**Bos taurus 14-3-3 protein beta/alpha (YWHAB)**

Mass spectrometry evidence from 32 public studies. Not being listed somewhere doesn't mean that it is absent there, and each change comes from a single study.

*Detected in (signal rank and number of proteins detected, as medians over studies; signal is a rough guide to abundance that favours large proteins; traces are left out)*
submandibular gland [rank 120 of 3100 (1 study)]
anterior pituitary [rank 160 of 3800 (1 study)]
vitreous humor [rank 91 of 1200 (1 study)]
testis [rank 190 of 4400 (1 study)]
cumulus cells [rank 180 of 2100 (1 study)]
corpus luteum [rank 180 of 1700 (1 study)]
myoblasts [rank 320 of 4800 (1 study)]
arcuate nucleus [rank 320 of 4300 (1 study)]
endometrial epithelial cells [rank 220 of 1700 (1 study)]
cerebral cortex [rank 210 of 1200 (1 study)]
milk somatic cells [rank 240 of 1500 (1 study)]
granulosa cells [rank 440 of 4100 (1 study)]
4-6 cell embryo [rank 320 of 1600 (1 study)]
kidney [rank 600 of 5200 (1 study)]
embryo [rank 370 of 1700 (1 study)]
rumen wall [rank 250 of 560 (1 study)]
blastocyst [rank 530 of 2200 (2 studies, 490 to 570)]
blood serum [rank 230 of 400 (1 study)]
milk [rank 240 of 410 (1 study)]
oocytes [rank 330 of 700 (2 studies, 280 to 370)]
8-12 cell embryo [rank 500 of 1600 (1 study)]
rumen epithelium [rank 830 of 3000 (1 study)]
liver [rank 480 of 720 (1 study)]
skeletal muscle [rank 560 of 940 (1 study)]
sperm [rank 900 of 1400 (1 study)]

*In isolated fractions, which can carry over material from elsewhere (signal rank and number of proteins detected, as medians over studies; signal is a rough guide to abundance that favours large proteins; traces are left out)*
vitreous humor, extracellular vesicles [rank 110 of 970 (1 study)]
ovarian medulla, decellularized extracellular matrix [rank 190 of 2200 (1 study)]
rod outer segments, membranes [rank 250 of 2900 (1 study)]
uterine fluid, extracellular vesicles [rank 210 of 2100 (1 study)]
BL20 cells, extracellular vesicles (Bos taurus with Theileria annulata) [rank 200 of 810 (1 study)]
oviduct, decellularized extracellular matrix [rank 380 of 2500 (1 study)]
lens cortex, soluble fraction [rank 210 of 710 (1 study)]
ovarian cortex, decellularized extracellular matrix [rank 360 of 1900 (1 study)]
endometrium, decellularized extracellular matrix [rank 400 of 1900 (1 study)]
seminal plasma, extracellular vesicles [rank 440 of 1800 (1 study)]
heart, mitochondria [rank 650 of 3500 (1 study)]

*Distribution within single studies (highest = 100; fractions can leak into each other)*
ovarian medulla decellularized extracellular matrix 100, oviduct decellularized extracellular matrix 53, ovarian cortex decellularized extracellular matrix 51, endometrium decellularized extracellular matrix 42

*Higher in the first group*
dexamethasone vs untreated — culture medium of knee articular cartilage explants from 1-2-week-old calves — 1.6× (n=3)

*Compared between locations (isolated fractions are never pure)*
ovarian cortex vs ovarian medulla — Bos taurus decellularized extracellular matrix — 1.9× lower (n=10)